# Proteins in mitochondria immunopurified from uninfected cultured human cells (1 to 283 of 4245)

Mitochondria were rapidly captured by immunoprecipitation from cultured human cells that had not been infected, and the captured proteins were quantified with isobaric tags. This serves as the baseline for studying how host mitochondria respond to infection by Toxoplasma gondii, an intracellular parasite whose vacuole recruits host mitochondria to its surface.

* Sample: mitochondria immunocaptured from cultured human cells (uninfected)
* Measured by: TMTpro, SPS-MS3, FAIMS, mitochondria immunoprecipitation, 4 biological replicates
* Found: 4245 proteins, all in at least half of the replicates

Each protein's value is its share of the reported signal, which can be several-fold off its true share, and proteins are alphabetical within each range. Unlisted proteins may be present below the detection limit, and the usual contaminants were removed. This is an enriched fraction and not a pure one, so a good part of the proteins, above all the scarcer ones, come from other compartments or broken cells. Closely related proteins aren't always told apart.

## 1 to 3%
Gene	Protein id	Protein name
ATP5F1A	P25705	ATP synthase F(1) complex subunit alpha, mitochondrial
CPS1	P31327	Carbamoyl-phosphate synthase [ammonia], mitochondrial
HSPA9	P38646	Stress-70 protein, mitochondrial
HSPD1	P10809	60 kDa heat shock protein, mitochondrial
HSPE1	P61604	10 kDa heat shock protein, mitochondrial

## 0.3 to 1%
Gene	Accession	Description
ACTB	P60709	Actin, cytoplasmic 1
AIFM1	O95831	Apoptosis-inducing factor 1, mitochondrial
AK2	P54819	Adenylate kinase 2, mitochondrial
ATAD3A	Q9NVI7	ATPase family AAA domain-containing protein 3A
ATP5F1B	P06576	ATP synthase F(1) complex subunit beta, mitochondrial
ATP5PD	O75947	ATP synthase peripheral stalk subunit d, mitochondrial
ATP5PO	P48047	ATP synthase peripheral stalk subunit OSCP, mitochondrial
B4DLN1	B4DLN1	Mitochondrial dicarboxylate carrier
CHCHD3	Q9NX63	MICOS complex subunit MIC19
COX5A	P20674	Cytochrome c oxidase subunit 5A, mitochondrial
DLD	P09622	Dihydrolipoyl dehydrogenase, mitochondrial
ETFB	P38117	Electron transfer flavoprotein subunit beta
FH	P07954	Fumarate hydratase, mitochondrial
H1-2	P16403	Histone H1.2
H2BC15	Q99877	Histone H2B type 1-N
H4C1	P62805	Histone H4
HSP90B1	P14625	Endoplasmin
HSPA5	P11021	Endoplasmic reticulum chaperone BiP
HSPA8	P11142	Heat shock cognate 71 kDa protein
IMMT	Q16891	MICOS complex subunit MIC60
KTN1	Q86UP2	Kinectin
LONP1	P36776	Lon protease homolog, mitochondrial
LRPPRC	P42704	Leucine-rich PPR motif-containing protein, mitochondrial
MDH2	P40926	Malate dehydrogenase, mitochondrial
MRPL11	Q9Y3B7	Large ribosomal subunit protein uL11m
NDUFA8	P51970	NADH dehydrogenase [ubiquinone] 1 alpha subcomplex subunit 8
NNT	Q13423	NAD(P) transhydrogenase, mitochondrial
OXCT1	P55809	Succinyl-CoA:3-ketoacid coenzyme A transferase 1, mitochondrial
PHB2	Q99623	Prohibitin-2
PLEC	Q15149	Plectin
PPIA	P62937	Peptidyl-prolyl cis-trans isomerase A
RPL23	P62829	Large ribosomal subunit protein uL14
RPL37A	P61513	Large ribosomal subunit protein eL43
RPL38	P63173	Large ribosomal subunit protein eL38
RPS17	P08708	Small ribosomal subunit protein eS17
RPS7	P62081	Small ribosomal subunit protein eS7
SCP2	P22307	Sterol carrier protein 2
SSBP1	Q04837	Single-stranded DNA-binding protein, mitochondrial
TCOF1	Q13428	Treacle protein
TUFM	P49411	Elongation factor Tu, mitochondrial
VDAC1	P21796	Non-selective voltage-gated ion channel VDAC1
VIM	P08670	Vimentin

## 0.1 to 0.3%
Symbol	Accession	Description
ACAA1	P09110	3-ketoacyl-CoA thiolase, peroxisomal
ACAA2	P42765	3-ketoacyl-CoA thiolase, mitochondrial
ACADM	P11310	Medium-chain specific acyl-CoA dehydrogenase, mitochondrial
ACADVL	P49748	Very long-chain specific acyl-CoA dehydrogenase, mitochondrial
ACAT1	P24752	Acetyl-CoA acetyltransferase, mitochondrial
ACO2	Q99798	Aconitate hydratase, mitochondrial
ACOT13	Q9NPJ3	Acyl-coenzyme A thioesterase 13
ACOT9	Q9Y305	Acyl-coenzyme A thioesterase 9, mitochondrial
AFG3L2	Q9Y4W6	Mitochondrial inner membrane m-AAA protease component AFG3L2
AGPS	O00116	Alkyldihydroxyacetonephosphate synthase, peroxisomal
AHNAK	Q09666	Neuroblast differentiation-associated protein AHNAK
AK3	Q9UIJ7	GTP:AMP phosphotransferase AK3, mitochondrial
ALDH18A1	P54886	Delta-1-pyrroline-5-carboxylate synthase
ALDH7A1	P49419	Alpha-aminoadipic semialdehyde dehydrogenase
ATP5F1C	P36542	ATP synthase F(1) complex subunit gamma, mitochondrial
ATP5F1D	P30049	ATP synthase F(1) complex subunit delta, mitochondrial
ATP5F1E/ATP5F1EP2	P56381	ATP synthase F(1) complex subunit epsilon, mitochondrial
ATP5ME	P56385	ATP synthase F(0) complex subunit e, mitochondrial
ATP5PF	P18859	ATP synthase peripheral stalk subunit F6, mitochondrial
C11orf98	E9PRG8	Uncharacterized protein C11orf98
CANX	P27824	Calnexin
CKAP4	Q07065	Cytoskeleton-associated protein 4
CLPB	Q9H078	Mitochondrial disaggregase
CLPX	O76031	ATP-dependent clpX-like chaperone, mitochondrial
COX4I1	P13073	Cytochrome c oxidase subunit 4 isoform 1, mitochondrial
COX5B	P10606	Cytochrome c oxidase subunit 5B, mitochondrial
COX6C	P09669	Cytochrome c oxidase subunit 6C
CS	O75390	Citrate synthase, mitochondrial
CYCS	P99999	Cytochrome c
DDX23	Q9BUQ8	Probable ATP-dependent RNA helicase DDX23
DDX5	P17844	Probable ATP-dependent RNA helicase DDX5
DECR1	Q16698	2,4-dienoyl-CoA reductase [(3E)-enoyl-CoA-producing], mitochondrial
DLST	P36957	Dihydrolipoyllysine-residue succinyltransferase component of 2-oxoglutarate dehydrogenase complex, mitochondrial
DNAJC19	Q96DA6	Mitochondrial import inner membrane translocase subunit TIM14
ECHS1	P30084	Enoyl-CoA hydratase, mitochondrial
ECI2	O75521	Enoyl-CoA delta isomerase 2
ERLIN2	O94905	Erlin-2
ERP29	P30040	Endoplasmic reticulum resident protein 29
ETFA	P13804	Electron transfer flavoprotein subunit alpha, mitochondrial
FAM136A	Q96C01	Protein FAM136A
FAU	P62861	Ubiquitin-like FUBI-ribosomal protein eS30 fusion protein
FRG1	Q14331	Protein FRG1
GFM1	Q96RP9	Elongation factor G, mitochondrial
GLUD1/GLUD2	P00367	Glutamate dehydrogenase 1, mitochondrial
GOLGA2	Q08379	Golgin subfamily A member 2
GOT2	P00505	Aspartate aminotransferase, mitochondrial
GPD2	P43304	Glycerol-3-phosphate dehydrogenase, mitochondrial
H1-5	P16401	Histone H1.5
H2AC18/H2AC11/H2AC14/…	Q6FI13	Histone H2A type 2-A
H2AC6/H2AC25/H2AC4/…	Q93077	Histone H2A type 1-C
H3-7	Q5TEC6	Histone H3-7
H3C15	Q71DI3	Histone H3.2
HADHA	P40939	Trifunctional enzyme subunit alpha, mitochondrial
HADHB	P55084	Trifunctional enzyme subunit beta, mitochondrial
HNRNPL	P14866	Heterogeneous nuclear ribonucleoprotein L
HNRNPU	Q00839	Heterogeneous nuclear ribonucleoprotein U
HSD17B4	P51659	Peroxisomal multifunctional enzyme type 2
HSPA1A/HSPA1B	P0DMV8	Heat shock 70 kDa protein 1A
IDH3A	P50213	Isocitrate dehydrogenase [NAD] subunit alpha, mitochondrial
ITGB1	P05556	Integrin beta-1
KRT7	P08729	Keratin, type II cytoskeletal 7
KRT8	P05787	Keratin, type II cytoskeletal 8
LAP3	P28838	Cytosol aminopeptidase
LARS2	Q15031	Leucine--tRNA ligase, mitochondrial
LETM1	O95202	Mitochondrial proton/calcium exchanger protein
LIMA1	Q9UHB6	LIM domain and actin-binding protein 1
LMNA	P02545	Prelamin-A/C
LMNB1	P20700	Lamin-B1
LYRM2	Q9NU23	LYR motif-containing protein 2
MAP7	Q14244	Ensconsin
MAP7D3	Q8IWC1	MAP7 domain-containing protein 3
MCCC2	Q9HCC0	Methylcrotonoyl-CoA carboxylase beta chain, mitochondrial
MMUT	P22033	Methylmalonyl-CoA mutase, mitochondrial
MRPL1	Q9BYD6	Large ribosomal subunit protein uL1m
MRPL14	Q6P1L8	Large ribosomal subunit protein uL14m
MRPL16	Q9NX20	Large ribosomal subunit protein uL16m
MRPL2	Q5T653	Large ribosomal subunit protein uL2m
MRPL24	Q96A35	Large ribosomal subunit protein uL24m
MRPL33	O75394	Large ribosomal subunit protein bL33m
MRPL43	H0Y6Y8	Large ribosomal subunit protein mL43
MRPL45	Q9BRJ2	Large ribosomal subunit protein mL45
MRPL53	Q96EL3	Large ribosomal subunit protein mL53
MRPL9	Q9BYD2	Large ribosomal subunit protein bL9m
MRPS22	P82650	Small ribosomal subunit protein mS22
MRPS23	Q9Y3D9	Small ribosomal subunit protein mS23
MRPS25	P82663	Small ribosomal subunit protein mS25
MRPS31	Q92665	Small ribosomal subunit protein mS31
MRPS5	P82675	Small ribosomal subunit protein uS5m
MRPS7	Q9Y2R9	Small ribosomal subunit protein uS7m
MRPS9	P82933	Small ribosomal subunit protein uS9m
MRRF	Q96E11	Ribosome-recycling factor, mitochondrial
MTHFD1L	Q6UB35	Monofunctional C1-tetrahydrofolate synthase, mitochondrial
MTHFD2	P13995	Bifunctional methylenetetrahydrofolate dehydrogenase/cyclohydrolase, mitochondrial
MYH9	P35579	Myosin-9
NCL	P19338	Nucleolin
NDUFA7	O95182	NADH dehydrogenase [ubiquinone] 1 alpha subcomplex subunit 7
NDUFA9	Q16795	NADH dehydrogenase [ubiquinone] 1 alpha subcomplex subunit 9, mitochondrial
NDUFB10	O96000	NADH dehydrogenase [ubiquinone] 1 beta subcomplex subunit 10
NDUFB6	O95139	NADH dehydrogenase [ubiquinone] 1 beta subcomplex subunit 6
NDUFS1	P28331	NADH-ubiquinone oxidoreductase 75 kDa subunit, mitochondrial
NDUFS8	O00217	NADH dehydrogenase [ubiquinone] iron-sulfur protein 8, mitochondrial
NIPSNAP1	Q9BPW8	Protein NipSnap homolog 1
NUMA1	Q14980	Nuclear mitotic apparatus protein 1
OCIAD1	Q9NX40	OCIA domain-containing protein 1
OPA1	E5KLJ9	Dynamin-like GTPase OPA1, mitochondrial
P4HB	P07237	Protein disulfide-isomerase
PABPC1	P11940	Polyadenylate-binding protein 1
PABPC4	Q13310	Polyadenylate-binding protein 4
PARK7	Q99497	Parkinson disease protein 7
PC	P11498	Pyruvate carboxylase, mitochondrial
PDHA1	P08559	Pyruvate dehydrogenase E1 component subunit alpha, somatic form, mitochondrial
PDHB	P11177	Pyruvate dehydrogenase E1 component subunit beta, mitochondrial
PDHX	O00330	Pyruvate dehydrogenase protein X component, mitochondrial
PDIA3	P30101	Protein disulfide-isomerase A3
PDIA4	P13667	Protein disulfide-isomerase A4
PHB1	P35232	Prohibitin 1
PHF6	Q8IWS0	PHD finger protein 6
PMPCA	Q10713	Mitochondrial-processing peptidase subunit alpha
PNPT1	Q8TCS8	Polyribonucleotide nucleotidyltransferase 1, mitochondrial
PPIF	P30405	Peptidyl-prolyl cis-trans isomerase F, mitochondrial
PRDX3	P30048	Thioredoxin-dependent peroxide reductase, mitochondrial
PRDX5	P30044	Peroxiredoxin-5, mitochondrial
PRKCSH	P14314	Glucosidase 2 subunit beta
PTGES2	Q9H7Z7	Prostaglandin E synthase 2
RAB11FIP1	Q6WKZ4	Rab11 family-interacting protein 1
RIDA	P52758	2-iminobutanoate/2-iminopropanoate deaminase
RPL11	P62913	Large ribosomal subunit protein uL5
RPL17	P18621	Large ribosomal subunit protein uL22
RPL23A	P62750	Large ribosomal subunit protein uL23
RPL26	P61254	Large ribosomal subunit protein uL24
RPL31	P62899	Large ribosomal subunit protein eL31
RPL9	P32969	Large ribosomal subunit protein uL6
RPS10	P46783	Small ribosomal subunit protein eS10
RPS11	P62280	Small ribosomal subunit protein uS17
RPS14	P62263	Small ribosomal subunit protein uS11
RPS16	P62249	Small ribosomal subunit protein uS9
RPS18	P62269	Small ribosomal subunit protein uS13
RPS19	P39019	Small ribosomal subunit protein eS19
RPS25	P62851	Small ribosomal subunit protein eS25
RPS3A	P61247	Small ribosomal subunit protein eS1
RPS4X	P62701	Small ribosomal subunit protein eS4, X isoform
RPS6	P62753	Small ribosomal subunit protein eS6
RRBP1	Q9P2E9	Ribosome-binding protein 1
SART1	O43290	U4/U6.U5 tri-snRNP-associated protein 1
SDHA	P31040	Succinate dehydrogenase [ubiquinone] flavoprotein subunit, mitochondrial
SDHB	P21912	Succinate dehydrogenase [ubiquinone] iron-sulfur subunit, mitochondrial
SERPINH1	P50454	Serpin H1
SFXN1	Q9H9B4	Sideroflexin-1
SHMT2	P34897	Serine hydroxymethyltransferase, mitochondrial
SLC25A5	P05141	ADP/ATP translocase 2
SLC3A2	P08195	Amino acid transporter heavy chain SLC3A2
SLIRP	Q9GZT3	SRA stem-loop-interacting RNA-binding protein, mitochondrial
STOML2	Q9UJZ1	Stomatin-like protein 2, mitochondrial
SUCLA2	Q9P2R7	Succinate--CoA ligase [ADP-forming] subunit beta, mitochondrial
SUCLG2	Q96I99	Succinate--CoA ligase [GDP-forming] subunit beta, mitochondrial
SYNJ2BP	P57105	Synaptojanin-2-binding protein
TACO1	Q9BSH4	Translational activator of cytochrome c oxidase 1
TFAM	Q00059	Transcription factor A, mitochondrial
TFRC	P02786	Transferrin receptor protein 1
TIMM10	P62072	Mitochondrial import inner membrane translocase subunit Tim10
TIMM44	O43615	Mitochondrial import inner membrane translocase subunit TIM44
TIMM8A	O60220	Mitochondrial import inner membrane translocase subunit Tim8 A
TIMM8B	Q9Y5J9	Mitochondrial import inner membrane translocase subunit Tim8 B
TIMM9	Q9Y5J7	Mitochondrial import inner membrane translocase subunit Tim9
TOMM40	O96008	Mitochondrial import receptor subunit TOM40 homolog
TOMM70	O94826	Mitochondrial import receptor subunit TOM70
TOP1	P11387	DNA topoisomerase 1
TRAP1	Q12931	Heat shock protein 75 kDa, mitochondrial
TSFM	P43897	Elongation factor Ts, mitochondrial
TSR1	Q2NL82	Pre-rRNA-processing protein TSR1 homolog
UQCRB	P14927	Cytochrome b-c1 complex subunit 7
UQCRC2	P22695	Cytochrome b-c1 complex subunit 2, mitochondrial
VCP	P55072	Transitional endoplasmic reticulum ATPase
VDAC2	P45880	Non-selective voltage-gated ion channel VDAC2
VDAC3	Q9Y277	Non-selective voltage-gated ion channel VDAC3
YME1L1	Q96TA2	ATP-dependent zinc metalloprotease YME1L1

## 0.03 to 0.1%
Gene name	Accession	Protein
ACTN4	O43707	Alpha-actinin-4
AK4	P27144	Adenylate kinase 4, mitochondrial
AKAP1	Q92667	A-kinase anchor protein 1, mitochondrial
AKAP9	Q99996	A-kinase anchor protein 9
ALDH1B1	P30837	Aldehyde dehydrogenase X, mitochondrial
ALDH2	P05091	Aldehyde dehydrogenase, mitochondrial
CCDC124	Q96CT7	Coiled-coil domain-containing protein 124
CDC5L	Q99459	Cell division cycle 5-like protein
CHCHD2	Q9Y6H1	Coiled-coil-helix-coiled-coil-helix domain-containing protein 2
CMC1	Q7Z7K0	COX assembly mitochondrial protein homolog
CMC4	P56277	Cx9C motif-containing protein 4
COA7	Q96BR5	Cytochrome c oxidase assembly factor 7
DLAT	P10515	Dihydrolipoyllysine-residue acetyltransferase component of pyruvate dehydrogenase complex, mitochondrial
DNAJC11	Q9NVH1	DnaJ homolog subfamily C member 11
DNAJC15	Q9Y5T4	DnaJ homolog subfamily C member 15
ENDOG	Q14249	Endonuclease G, mitochondrial
FDXR	P22570	NADPH:adrenodoxin oxidoreductase, mitochondrial
FLNA	P21333	Filamin-A
GADD45GIP1	Q8TAE8	Large ribosomal subunit protein mL64
GATD3	P0DPI2	Glutamine amidotransferase-like class 1 domain-containing protein 3, mitochondrial
GRPEL1	Q9HAV7	GrpE protein homolog 1, mitochondrial
GRSF1	Q12849	G-rich sequence factor 1
HK1	P19367	Hexokinase-1
HNRNPA2B1	P22626	Heterogeneous nuclear ribonucleoproteins A2/B1
HNRNPC	B4DY08	Heterogeneous nuclear ribonucleoprotein C
HNRNPM	P52272	Heterogeneous nuclear ribonucleoprotein M
IARS2	Q9NSE4	Isoleucine--tRNA ligase, mitochondrial
KGD4	P82909	Alpha-ketoglutarate dehydrogenase component 4
KRT18	P05783	Keratin, type I cytoskeletal 18
LRRC59	Q96AG4	Leucine-rich repeat-containing protein 59
MIX23	Q4VC31	Protein MIX23
MKI67	P46013	Proliferation marker protein Ki-67
MPHOSPH10	O00566	U3 small nucleolar ribonucleoprotein protein MPP10
MRPL17	Q9NRX2	Large ribosomal subunit protein bL17m
MRPL4	Q9BYD3	Large ribosomal subunit protein uL4m
MRPS26	Q9BYN8	Small ribosomal subunit protein mS26
MRPS28	Q9Y2Q9	Small ribosomal subunit protein bS1m
NDUFA5	Q16718	NADH dehydrogenase [ubiquinone] 1 alpha subcomplex subunit 5
NFS1	Q9Y697	Cysteine desulfurase
NME2/NME2P1	P22392	Nucleoside diphosphate kinase B
NONO	Q15233	Non-POU domain-containing octamer-binding protein
NOP16	Q9Y3C1	Nucleolar protein 16
NPM1	P06748	Nucleophosmin
NUDT9	Q9BW91	ADP-ribose pyrophosphatase, mitochondrial
PARP1	P09874	Poly [ADP-ribose] polymerase 1
POLDIP2	Q9Y2S7	Polymerase delta-interacting protein 2
PRKAR2A	P13861	cAMP-dependent protein kinase type II-alpha regulatory subunit
RAB11B/RAB11A	Q15907	Ras-related protein Rab-11B
RBBP6	Q7Z6E9	E3 ubiquitin-protein ligase RBBP6
RPL24	P83731	Large ribosomal subunit protein eL24
RPS23	P62266	Small ribosomal subunit protein uS12
RPS5	P46782	Small ribosomal subunit protein uS7
SLC25A13	Q9UJS0	Electrogenic aspartate/glutamate antiporter SLC25A13, mitochondrial
TIMM13	Q9Y5L4	Mitochondrial import inner membrane translocase subunit Tim13
TMX1	Q9H3N1	Thioredoxin-related transmembrane protein 1
TPI1	P60174	Triosephosphate isomerase
TRMT10C	Q7L0Y3	tRNA methyltransferase 10 homolog C
UQCRC1	P31930	Cytochrome b-c1 complex subunit 1, mitochondrial
UQCRFS1/UQCRFS1P1	P47985	Cytochrome b-c1 complex subunit Rieske, mitochondrial
UTP14A	Q9BVJ6	U3 small nucleolar RNA-associated protein 14 homolog A

Matrix chaperones (HSPD1, HSPA9, HSPE1), ATP synthase subunits and TCA-cycle enzymes such as MDH2 and FH lead the list, together with the urea-cycle enzyme CPS1. Cytosolic ribosomal proteins, histones, vimentin, plectin and ER chaperones such as BiP also appear near the top, so the preparation is enriched for mitochondria but not pure.